5'-3' exonuclease PLD4 (PLD4) in Homo sapiens [Q96BZ4]

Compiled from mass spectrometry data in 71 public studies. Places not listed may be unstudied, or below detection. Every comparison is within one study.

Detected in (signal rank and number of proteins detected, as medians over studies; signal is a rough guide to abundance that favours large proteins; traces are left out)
- iPSC-derived microglia: rank 280 of 6700 (2 studies, 45 to 510)
- THP-1 cells: rank 1100 of 5100 (15 studies, middle half 980 to 1800)
- cerebrospinal fluid: rank 530 of 1000 (12 studies, middle half 440 to 560)
- MUTZ-3 cells: rank 1200 of 4200 (1 study)
- bone marrow: rank 1100 of 3800 (2 studies, 630 to 1600)
- acute myeloid leukemia cells: rank 1200 of 4300 (1 study)
- JeKo-1 cells: rank 1600 of 5500 (1 study)
- MV4-11 cells: rank 1700 of 6300 (6 studies, 480 to 2200)
- OCI-AML5 cells: rank 1800 of 5900 (1 study)
- CD34+ bone marrow cells: rank 1600 of 4100 (1 study)
- peripheral blood AML blasts: rank 1800 of 5500 (1 study)
- Kasumi-1 cells: rank 1800 of 4500 (3 studies, 1600 to 3100)
- EOL-1 cells: rank 2300 of 5900 (1 study)
- MOLM-13 cells: rank 2400 of 5800 (3 studies, 1300 to 2600)
- leukemic stem/progenitor cells: rank 2900 of 7800 (1 study)
- peripheral blood leukemia cells: rank 2500 of 5600 (3 studies, 1800 to 3100)
- AML cells: rank 2600 of 5700 (3 studies, 2000 to 3000)
- AML blasts: rank 2600 of 5800 (2 studies, 2300 to 2900)
- microglia: rank 3000 of 7200 (1 study)
- OCI-AML2 cells: rank 2600 of 5200 (2 studies, 1900 to 3200)
- monocytes: rank 2200 of 3900 (1 study)
- TEX cells: rank 3100 of 6800 (1 study)
- kidney: rank 2000 of 2900 (1 study)
- THP-1 cells (Homo sapiens with Mycobacterium marinum): rank 2100 of 3100 (1 study)
- THP-1 macrophages: rank 3000 of 5500 (4 studies, 2400 to 3600)
- THP-1 cells (Homo sapiens with Semliki Forest virus): rank 3000 of 4900 (1 study)
- iPSC-derived macrophages: rank 4400 of 9100 (1 study)
- ME-1 cells: rank 3700 of 5800 (1 study)
- peripheral blood mononuclear cells: rank 4000 of 6500 (2 studies, 3900 to 4100)
- vertebra: rank 4000 of 5700 (1 study)
- mobilized peripheral blood CD34+ cells: rank 5000 of 8300 (1 study)
- cultured cancer cells: rank 5100 of 8300 (1 study)
- CD34+ hematopoietic stem/progenitor cells: rank 4800 of 7000 (1 study)
- NALM-6 cells: rank 5500 of 8100 (1 study)
- OPM-2 cells: rank 5600 of 8100 (1 study)

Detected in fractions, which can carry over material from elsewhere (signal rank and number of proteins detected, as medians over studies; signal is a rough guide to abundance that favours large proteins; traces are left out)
- cerebrospinal fluid, bead-enriched fraction: rank 400 of 1500 (1 study)

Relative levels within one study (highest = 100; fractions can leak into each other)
- haematopoietic and lymphoid cancer cell lines 100, biliary tract cancer cell lines 14, pancreas cancer cell lines 10, central nervous system cancer cell lines 10, down to autonomic ganglia cancer cell lines 1
- BV-173 cells cell surface 100, EBV B lymphoblastoid cells cell surface 34, SEM cells cell surface 22, RS4;11 cells cell surface 21, down to REH cells cell surface 19
- THP-1 cells 100, OCI-AML5 cells 79, MM1 cells 66, MV4-11 cells 60, down to HL-60 cells 4
- Kasumi-10 cells 100, Kasumi-9 cells 77, COG-LL-355h cells 72, COG-LL-402h cells 70, down to BE-13 cells 10
- NOMO-1 cells 100

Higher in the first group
- EZH2 inhibitor vs DMSO [human OCI-Ly18 diffuse large B cell lymphoma cells]: 1.8× (n=4)
- DOT1L inhibitor plus EZH2 inhibitor vs DMSO [human OCI-Ly18 diffuse large B cell lymphoma cells]: 6.7× (n=4)
- DOT1L inhibitor vs DMSO [human OCI-Ly8 diffuse large B cell lymphoma cells]: 1.9× (n=4)
- DOT1L inhibitor plus EZH2 inhibitor vs DMSO [human OCI-Ly8 diffuse large B cell lymphoma cells]: 2.1× (n=4)

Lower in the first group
- subarachnoid hemorrhage vs control [cerebrospinal fluid from human patients]: 1.5× (n=4)
- LPS (24 h) vs unstimulated [human iPSC-derived macrophages (KOLF2 line) differentiated in culture]: 2.8× (n=3)
- CTL019 CAR-T cells (3 days) vs no CAR-T cells, non-targeting control [human JeKo-1 mantle cell lymphoma cells with CRISPR activation]: 2.2× (n=3)
- 20 nm ammonium gold nanoparticles (15 µg/mL, 24 h) vs untreated [undifferentiated human THP-1 monocytic cells]: 2.4× (n=3)
- LPS (100 ng/ml, 24 h) vs untreated [human THP-1 monocytic cells]: 2.1× (n=3)
- PMA-differentiated M0 macrophages vs undifferentiated THP-1 monocytes [PMA-differentiated human THP-1 macrophages vs human THP-1 cells]: 3.4× (n=3)

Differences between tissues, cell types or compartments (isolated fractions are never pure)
- skull vs pelvis [Homo sapiens]: 1.9× higher (n=15)